TurboID proximity labelling of wild-type CFTR in human HEK293 cells versus non-transfected cells

Wild-type CFTR fused at its N-terminus to TurboID, an engineered biotin ligase that tags lysines on nearby proteins within minutes of biotin addition, was transiently expressed in HEK293 cells. Biotinylated proteins were captured on streptavidin beads and compared with pull-downs from non-transfected cells. CFTR is the apical chloride channel whose mutations cause cystic fibrosis.

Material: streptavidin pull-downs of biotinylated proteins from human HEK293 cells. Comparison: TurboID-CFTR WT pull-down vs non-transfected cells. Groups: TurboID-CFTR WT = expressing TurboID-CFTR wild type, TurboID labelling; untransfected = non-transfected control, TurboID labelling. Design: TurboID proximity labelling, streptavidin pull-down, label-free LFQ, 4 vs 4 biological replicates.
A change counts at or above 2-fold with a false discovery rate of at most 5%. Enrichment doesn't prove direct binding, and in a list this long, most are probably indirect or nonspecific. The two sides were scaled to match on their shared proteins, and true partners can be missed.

Of 1202 proteins tested, 329 were enriched.

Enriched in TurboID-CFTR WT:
gene_name	protein	fold_change	replicates_agreeing
SPTAN1	Spectrin alpha chain, non-erythrocytic 1	180x	4/4
AHNAK	Neuroblast differentiation-associated protein AHNAK	170x	4/4
SPTBN1	Spectrin beta chain, non-erythrocytic 1	160x	4/4
SLC3A2	Amino acid transporter heavy chain SLC3A2	98x	4/4
TMPO	Lamina-associated polypeptide 2, isoforms beta/gamma	81x	4/4
GOLGA4	Golgin subfamily A member 4	78x	4/4
SCRIB	Protein scribble homolog	66x	4/4
EPB41L2	Band 4.1-like protein 2	62x	4/4
EPB41L3	Band 4.1-like protein 3	51x	4/4
SRPRA	Signal recognition particle receptor subunit alpha	41x	4/4
EPS15L1	Epidermal growth factor receptor substrate 15-like 1	38x	4/4
EPB41	Protein 4.1	37x	4/4
CKAP4	Cytoskeleton-associated protein 4	37x	4/4
ESYT1	Extended synaptotagmin-1	31x	4/4
SRP54	Signal recognition particle subunit SRP54	29x	4/4
CLINT1	Clathrin interactor 1	28x	4/4
IRS4	Insulin receptor substrate 4	24x	4/4
GOLGA3	Golgin subfamily A member 3	24x	4/4
TLN1	Talin-1	20x	4/4
NUDC	Nuclear migration protein nudC	20x	4/4
TAGLN2	Transgelin-2	18x	4/4
CTNND1	Catenin delta-1	18x	4/4
SYAP1	Synapse-associated protein 1	17x	4/4
CCT8	T-complex protein 1 subunit theta	17x	4/4
CCDC47	PAT complex subunit CCDC47	16x	4/4
ATP1A1	Sodium/potassium-transporting ATPase subunit alpha-1	16x	4/4
LRBA	Lipopolysaccharide-responsive and beige-like anchor protein	14x	4/4
SCAMP1	Secretory carrier-associated membrane protein 1	13x	4/4
IGF2R	Cation-independent mannose-6-phosphate receptor	12x	4/4
SNAP29	Synaptosomal-associated protein 29	12x	4/4
UPF1	Regulator of nonsense transcripts 1	12x	4/4
SNX1	Sorting nexin-1	12x	4/4
TEX264	Testis-expressed protein 264	11x	4/4
PAK2	Serine/threonine-protein kinase PAK 2	10x	4/4
GPRIN1	G protein-regulated inducer of neurite outgrowth 1	10x	4/4
PTCD3	Small ribosomal subunit protein mS39	10x	4/4
SPAG9	C-Jun-amino-terminal kinase-interacting protein 4	9.7x	4/4
LBR	Delta(14)-sterol reductase LBR	8.3x	4/4
KTN1	Kinectin	8.1x	4/4
SRPRB	Signal recognition particle receptor subunit beta	8.1x	4/4
SLC1A5	Neutral amino acid transporter B(0)	8x	4/4
SEC22B	Vesicle-trafficking protein SEC22b	8x	4/4
EZR	Ezrin	7.8x	4/4
UTRN	Utrophin	7.5x	4/4
PSMC6	26S proteasome regulatory subunit 10B	7.4x	4/4
RTN4	Reticulon-4	7.3x	4/4
GOLGB1	Golgin subfamily B member 1	6.7x	4/4
EIF3A	Eukaryotic translation initiation factor 3 subunit A	6.6x	4/4
ESYT2	Extended synaptotagmin-2	6.5x	4/4
EMD	Emerin	6.2x	4/4
ZC3HAV1	Zinc finger CCCH-type antiviral protein 1	6x	4/4
MRPS35	Small ribosomal subunit protein mS35	5.8x	4/4
PSMC1	26S proteasome regulatory subunit 4	5.8x	4/4
SRP68	Signal recognition particle subunit SRP68	5.7x	4/4
PSMC5	26S proteasome regulatory subunit 8	5.7x	4/4
SEPTIN9	Septin-9	5.7x	4/4
NDC1	Nucleoporin NDC1	5.6x	4/4
VCP	Transitional endoplasmic reticulum ATPase	5.5x	4/4
HELLS	Lymphoid-specific helicase	5.1x	4/4
PSMC3	26S proteasome regulatory subunit 6A	4.9x	4/4
TOR1AIP1	Torsin-1A-interacting protein 1	4.8x	4/4
CANX	Calnexin	4.6x	4/4
AMOT	Angiomotin	4.5x	4/4
AP2A2	AP-2 complex subunit alpha-2	4.3x	4/4
PTPN1	Tyrosine-protein phosphatase non-receptor type 1	4.2x	4/4
ZW10	Centromere/kinetochore protein zw10 homolog	3.9x	4/4
MARK2	Serine/threonine-protein kinase MARK2	3.9x	4/4
SCAMP3	Secretory carrier-associated membrane protein 3	3.8x	4/4
SNX2	Sorting nexin-2	3.6x	4/4
UNC45A	Protein unc-45 homolog A	3.3x	4/4
ABCE1	ATP-binding cassette sub-family E member 1	3.3x	4/4
LMAN1	Protein ERGIC-53	3.3x	4/4
RPL24	Large ribosomal subunit protein eL24	3.2x	4/4
PSMC4	26S proteasome regulatory subunit 6B	3.2x	4/4
UFL1	E3 UFM1-protein ligase 1	3.2x	4/4
PSMC2	26S proteasome regulatory subunit 7	3.2x	4/4
AUP1	Lipid droplet-regulating VLDL assembly factor AUP1	3.1x	4/4
HSPA6	Heat shock 70 kDa protein 6	3.1x	4/4
HSPA5	Endoplasmic reticulum chaperone BiP	3x	4/4
ADGRL2	Adhesion G protein-coupled receptor L2	2.9x	4/4
HSPA8	Heat shock cognate 71 kDa protein	2.8x	4/4
HSPA1B/HSPA1A	Heat shock 70 kDa protein 1B	2.7x	4/4
COPG1	Coatomer subunit gamma-1	2.6x	4/4
NCAPD2	Condensin complex subunit 1	2.6x	4/4
RPL10	Large ribosomal subunit protein uL16	2.5x	4/4
ABCF2	ATP-binding cassette sub-family F member 2	2.5x	4/4
UBA2	SUMO-activating enzyme subunit 2	2.4x	4/4
DDX50	ATP-dependent RNA helicase DDX50	2.4x	4/4
ABCD3	ATP-binding cassette sub-family D member 3	2.3x	4/4
SF3B1	Splicing factor 3B subunit 1	2.2x	4/4
RPL21	Large ribosomal subunit protein eL21	2.2x	4/4
HSD17B12	Very-long-chain 3-oxoacyl-CoA reductase	2.1x	4/4
RPL34	Large ribosomal subunit protein eL34	2.1x	4/4
H2BC21/H2BC3/H2BC17/…	Histone H2B type 2-E	2x	3/3

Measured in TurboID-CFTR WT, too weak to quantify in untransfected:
gene_name	protein	replicates_detected
NOS1AP	Carboxyl-terminal PDZ ligand of neuronal nitric oxide synthase protein	4/4
CFTR	Cystic fibrosis transmembrane conductance regulator	4/4
PODXL	Podocalyxin	4/4
JAM3	Junctional adhesion molecule C	4/4
SLC38A2	Sodium-coupled neutral amino acid symporter 2	4/4
OCLN	Occludin	4/4
NHERF1	Na(+)/H(+) exchange regulatory cofactor NHE-RF1	4/4
CXADR	Coxsackievirus and adenovirus receptor	4/4
MCAM	Cell surface glycoprotein MUC18	4/4
SNAP23	Synaptosomal-associated protein 23	4/4
BSG	Basigin	4/4
VAMP3	Vesicle-associated membrane protein 3	4/4
DEPDC7	DEP domain-containing protein 7	4/4
SIGMAR1	Sigma non-opioid intracellular receptor 1	4/4
AFDN	Afadin	4/4
TTC1	Tetratricopeptide repeat protein 1	4/4
C1orf226	Uncharacterized protein C1orf226	4/4
DAG1	Dystroglycan 1	4/4
CD99	CD99 antigen	4/4
LYPLA2	Acyl-protein thioesterase 2	4/4
ACLY	ATP-citrate synthase	4/4
CISD2	CDGSH iron-sulfur domain-containing protein 2	4/4
EMC7	Endoplasmic reticulum membrane protein complex subunit 7	4/4
SLC38A1	Sodium-coupled neutral amino acid symporter 1	4/4
MARCKS	Myristoylated alanine-rich C-kinase substrate	4/4
SLC4A7	Sodium bicarbonate cotransporter 3	4/4
EMC8	ER membrane protein complex subunit 8	4/4
STEAP3	Metalloreductase STEAP3	4/4
SLC39A10	Zinc transporter ZIP10	4/4
EIF4B	Eukaryotic translation initiation factor 4B	4/4
TXNL1	Thioredoxin-like protein 1	4/4
SLC6A15	Sodium-dependent neutral amino acid transporter B(0)AT2	4/4
RAB11FIP1	Rab11 family-interacting protein 1	4/4
SLC39A14	Metal cation symporter ZIP14	4/4
NDRG1	Protein NDRG1	4/4
RAB11FIP5	Rab11 family-interacting protein 5	4/4
EFNB1	Ephrin-B1	4/4
PRPF8	Pre-mRNA-processing-splicing factor 8	4/4
PHACTR4	Phosphatase and actin regulator 4	4/4
C2CD2L	Phospholipid transfer protein C2CD2L	4/4
CD276	CD276 antigen	4/4
JPT2	Jupiter microtubule associated homolog 2	4/4
DOCK7	Dedicator of cytokinesis protein 7	4/4
PPFIBP1	Liprin-beta-1	4/4
MINK1	Misshapen-like kinase 1	4/4
TMEM97	Sigma intracellular receptor 2	4/4
TJP1	Tight junction protein 1	4/4
VAMP2	Vesicle-associated membrane protein 2	4/4
AHCYL1	S-adenosylhomocysteine hydrolase-like protein 1	4/4
PIH1D1	PIH1 domain-containing protein 1	4/4
TMX1	Thioredoxin-related transmembrane protein 1	4/4
MACO1	Macoilin	4/4
RPAP3	RNA polymerase II-associated protein 3	4/4
DHRS7	Dehydrogenase/reductase SDR family member 7	4/4
REEP5	Receptor expression-enhancing protein 5	4/4
MMGT1	ER membrane protein complex subunit 5	4/4
BET1L	BET1-like protein	4/4
PLEKHA5	Pleckstrin homology domain-containing family A member 5	4/4
SLC29A1	Equilibrative nucleoside transporter 1	4/4
MRPS31	Small ribosomal subunit protein mS31	4/4
DTNA	Dystrobrevin alpha	4/4
MXRA7	Matrix-remodeling-associated protein 7	4/4
ZFYVE16	Zinc finger FYVE domain-containing protein 16	4/4
TTC4	Tetratricopeptide repeat protein 4	4/4
SLITRK5	SLIT and NTRK-like protein 5	4/4
ECE1	Endothelin-converting enzyme 1	4/4
PODXL2	Podocalyxin-like protein 2	4/4
C1orf21	Uncharacterized protein C1orf21	4/4
EPS15	Epidermal growth factor receptor substrate 15	4/4
MPRIP	Myosin phosphatase Rho-interacting protein	4/4
CAMLG	Guided entry of tail-anchored proteins factor CAMLG	4/4
ALDH1A2	Retinal dehydrogenase 2	4/4
CDC42BPA	Serine/threonine-protein kinase MRCK alpha	4/4
DDRGK1	DDRGK domain-containing protein 1	4/4
IFNGR1	Interferon gamma receptor 1	4/4
REPS1	RalBP1-associated Eps domain-containing protein 1	4/4
CDC42EP1	Cdc42 effector protein 1	4/4
SLC39A6	Zinc transporter ZIP6	4/4
OSBPL11	Oxysterol-binding protein-related protein 11	4/4
STX6	Syntaxin-6	4/4
PLXNA1	Plexin-A1	4/4
EPHA2	Ephrin type-A receptor 2	4/4
SEPTIN7	Septin-7	4/4
MPZL1	Myelin protein zero-like protein 1	4/4
ATP2B1	Plasma membrane calcium-transporting ATPase 1	4/4
RCN1	Reticulocalbin-1	4/4
GGA3	ADP-ribosylation factor-binding protein GGA3	4/4
DLG1	Disks large homolog 1	4/4
NECTIN3	Nectin-3	4/4
SNAP47	Synaptosomal-associated protein 47	4/4
PEX14	Peroxisomal membrane protein PEX14	4/4
EFTUD2	116 kDa U5 small nuclear ribonucleoprotein component	4/4
KIRREL1	Kin of IRRE-like protein 1	4/4
RTN3	Reticulon-3	4/4
XIAP	E3 ubiquitin-protein ligase XIAP	4/4
FTSJ1	tRNA (cytidine(32)/guanosine(34)-2'-O)-methyltransferase	4/4
PACSIN2	Protein kinase C and casein kinase substrate in neurons protein 2	4/4
UBXN4	UBX domain-containing protein 4	4/4
WWOX	WW domain-containing oxidoreductase	4/4
MAGT1	Dolichyl-diphosphooligosaccharide--protein glycosyltransferase subunit MAGT1	4/4
MARVELD2	MARVEL domain-containing protein 2	4/4
SNCA	Alpha-synuclein	4/4
LAMTOR1	Ragulator complex protein LAMTOR1	4/4
NIPSNAP2	Protein NipSnap homolog 2	4/4
IGBP1	Immunoglobulin-binding protein 1	4/4
BTF3	Transcription factor BTF3	4/4
SCARB1	Scavenger receptor class B member 1	4/4
KIAA0319L	Dyslexia-associated protein KIAA0319-like protein	4/4
TP53BP2	Apoptosis-stimulating of p53 protein 2	4/4
ARL6IP5	PRA1 family protein 3	4/4
GNL3L	Guanine nucleotide-binding protein-like 3-like protein	4/4
FLVCR1	Choline/ethanolamine transporter FLVCR1	4/4
CORO7	Coronin-7	4/4
JPT1	Jupiter microtubule associated homolog 1	4/4
RNF121	E3 ubiquitin ligase RNF121	4/4
AMOTL1	Angiomotin-like protein 1	4/4
PGRMC2	Membrane-associated progesterone receptor component 2	4/4
SAR1B	Small COPII coat GTPase SAR1B	4/4
SCYL1	N-terminal kinase-like protein	4/4
YES1	Tyrosine-protein kinase Yes	4/4
GPR89B/GPR89A	Golgi pH regulator B	4/4
SLC4A2	Anion exchange protein 2	4/4
ITSN1	Intersectin-1	4/4
STX4	Syntaxin-4	4/4
RAB11FIP2	Rab11 family-interacting protein 2	4/4
FLOT2	Flotillin-2	4/4
SLC12A7	Solute carrier family 12 member 7	4/4
UBL4A	Ubiquitin-like protein 4A	4/4
TTC9C	Tetratricopeptide repeat protein 9C	4/4
STX2	Syntaxin-2	4/4
SLC26A2	Sulfate transporter	4/4
MAVS	Mitochondrial antiviral-signaling protein	4/4
GGA1	ADP-ribosylation factor-binding protein GGA1	4/4
SLC30A1	Proton-coupled zinc antiporter SLC30A1	4/4
ITGA6	Integrin alpha-6	4/4
MVB12A	Multivesicular body subunit 12A	4/4
GOPC	Golgi-associated PDZ and coiled-coil motif-containing protein	4/4
TNKS1BP1	182 kDa tankyrase-1-binding protein	4/4
LSR	Lipolysis-stimulated lipoprotein receptor	4/4
ROBO1	Roundabout homolog 1	4/4
ATP6AP2	Renin receptor	4/4
CDC42EP4	Cdc42 effector protein 4	4/4
SYTL4	Synaptotagmin-like protein 4	4/4
NOTCH2	Neurogenic locus notch homolog protein 2	4/4
DGKE	Diacylglycerol kinase epsilon	4/4
PEX19	Peroxisomal biogenesis factor 19	4/4
CDKAL1	Threonylcarbamoyladenosine tRNA methylthiotransferase	4/4
ANK3	Ankyrin-3	4/4
STX10	Syntaxin-10	4/4
AFTPH	Aftiphilin	4/4
CDCA3	Cell division cycle-associated protein 3	4/4
PARP16	Protein mono-ADP-ribosyltransferase PARP16	4/4
RAB23	Ras-related protein Rab-23	4/4
CHP1	Calcineurin B homologous protein 1	4/4
NHERF2	Na(+)/H(+) exchange regulatory cofactor NHE-RF2	4/4
CEMIP2	Cell surface hyaluronidase CEMIP2	4/4
SLC7A3	Cationic amino acid transporter 3	4/4
EMC3	ER membrane protein complex subunit 3	4/4
EPN2	Epsin-2	4/4
RAC3/RAC1/RAC2	Ras-related C3 botulinum toxin substrate 3	4/4
ANGEL1	Protein angel homolog 1	4/4
UBE2J1	Ubiquitin-conjugating enzyme E2 J1	4/4
STX8	Syntaxin-8	4/4
CD2AP	CD2-associated protein	4/4
BCKDK	Branched-chain alpha-ketoacid dehydrogenase kinase	4/4
UACA	Uveal autoantigen with coiled-coil domains and ankyrin repeats	4/4
BAX	Apoptosis regulator BAX	4/4
CD99L2	CD99 antigen-like protein 2	4/4
CSPG4	Chondroitin sulfate proteoglycan 4	4/4
EHBP1	EH domain-binding protein 1	4/4
IGSF3	Immunoglobulin superfamily member 3	4/4
SEMA4C	Semaphorin-4C	4/4
NUDCD2	NudC domain-containing protein 2	4/4
VMA21	Vacuolar ATPase assembly integral membrane protein VMA21	4/4
ENSA	Alpha-endosulfine	4/4
STMN1	Stathmin	4/4
ATP7A	Copper-transporting ATPase 1	4/4
NPTN	Neuroplastin	4/4
DSC2	Desmocollin-2	4/4
RABGAP1	Rab GTPase-activating protein 1	4/4
SOAT1	Sterol O-acyltransferase 1	4/4
SAV1	Protein salvador homolog 1	4/4
ADD3	Gamma-adducin	4/4
ITGA5	Integrin alpha-5	4/4
STIM2	Stromal interaction molecule 2	4/4
CADM4	Cell adhesion molecule 4	4/4
ADD1	Alpha-adducin	4/4
SLC6A6	Sodium- and chloride-dependent taurine transporter	4/4
ZDHHC5	Palmitoyltransferase ZDHHC5	4/4
GRIPAP1	GRIP1-associated protein 1	4/4
ARHGDIA	Rho GDP-dissociation inhibitor 1	4/4
NCK1	SH2/SH3 adapter protein NCK1	4/4
STT3B	Dolichyl-diphosphooligosaccharide--protein glycosyltransferase subunit STT3B	4/4
OSBPL9	Oxysterol-binding protein-related protein 9	4/4
DDX6	Probable ATP-dependent RNA helicase DDX6	4/4
LNPK	Endoplasmic reticulum junction formation protein lunapark	4/4
OSBPL8	Oxysterol-binding protein-related protein 8	4/4
PPME1	Protein phosphatase methylesterase 1	4/4
CERS2	Ceramide synthase 2	4/4
PDLIM1	PDZ and LIM domain protein 1	4/4
PCDH7	Protocadherin-7	4/4
TDP2	Tyrosyl-DNA phosphodiesterase 2	4/4
GAB1	GRB2-associated-binding protein 1	4/4
TPD52L2	Tumor protein D54	4/4
TMED8	Protein TMED8	4/4
TMEM9	Proton-transporting V-type ATPase complex assembly regulator TMEM9	4/4
GTPBP1	GTP-binding protein 1	4/4
ARFIP2	Arfaptin-2	4/4
KIAA1549	UPF0606 protein KIAA1549	4/4
STX7	Syntaxin-7	4/4
TMEM237	Transmembrane protein 237	4/4
SQSTM1	Sequestosome-1	4/4
ROR1	Inactive tyrosine-protein kinase transmembrane receptor ROR1	4/4
MPP1	55 kDa erythrocyte membrane protein	4/4
MIB1	E3 ubiquitin-protein ligase MIB1	4/4
SCARF2	Scavenger receptor class F member 2	4/4
ALG5	Dolichyl-phosphate beta-glucosyltransferase	4/4
DERL1	Derlin-1	4/4
ARL15	ADP-ribosylation factor-like protein 15	4/4
HDAC1	Histone deacetylase 1	4/4
GPRC5C	G-protein coupled receptor family C group 5 member C	4/4
NISCH	Nischarin	4/4
SNX5	Sorting nexin-5	4/4
SLC19A1	Reduced folate transporter	4/4
DNAJC1	DnaJ homolog subfamily C member 1	4/4
VAMP8	Vesicle-associated membrane protein 8	4/4
SPECC1	Cytospin-B	4/4
NUMB	Protein numb homolog	4/4
SLC1A3	Excitatory amino acid transporter 1	4/4
TAF7	Transcription initiation factor TFIID subunit 7	4/4
AIP	AH receptor-interacting protein	4/4
GOSR1	Golgi SNAP receptor complex member 1	4/4
NDRG3	Protein NDRG3	4/4
PRRC1	Protein PRRC1	4/4
LSG1	Large subunit GTPase 1 homolog	4/4

Besides CFTR, the enriched proteins include the spectrin and protein 4.1 membrane skeleton and PDZ-domain or PDZ-ligand proteins such as NHERF1, SCRIB and NOS1AP, which fits the PDZ-binding motif at the CFTR C-terminus. Several solute carriers (SLC3A2, SLC38A2, SLC26A2) and tight-junction proteins such as occludin are also enriched. Signal recognition particle and endoplasmic reticulum proteins probably come from labelling during synthesis and folding rather than from stable partners.